Macaca fascicularis DBT, Dihydrolipoamide acetyltransferase component of pyruvate dehydrogenase complex

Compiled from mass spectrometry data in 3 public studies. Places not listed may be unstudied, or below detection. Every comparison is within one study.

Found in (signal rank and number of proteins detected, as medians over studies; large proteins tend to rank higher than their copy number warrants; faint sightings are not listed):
liver  #1400 of 4300 (1 study)
cerebral cortex  #1900 of 5300 (1 study)
spinal cord  #2500 of 5200 (1 study)

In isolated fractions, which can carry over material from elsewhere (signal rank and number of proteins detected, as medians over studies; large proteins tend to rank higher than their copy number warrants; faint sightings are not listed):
cerebral cortex, synaptosomes  #1600 of 7900 (1 study)